T-complex protein 1 subunit zeta (CTHT_0019120), Chaetomium thermophilum

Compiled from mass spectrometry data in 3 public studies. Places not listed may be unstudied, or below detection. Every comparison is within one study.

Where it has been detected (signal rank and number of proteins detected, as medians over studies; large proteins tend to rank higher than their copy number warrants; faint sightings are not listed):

  mycelium — #140 of 3700 (1 study)
  cultured cells — #480 of 5000 (1 study)

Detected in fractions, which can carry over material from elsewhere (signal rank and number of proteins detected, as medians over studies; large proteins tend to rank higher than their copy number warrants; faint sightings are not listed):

  cultured cells, high-molecular-weight SEC fractions — #130 of 3000 (1 study)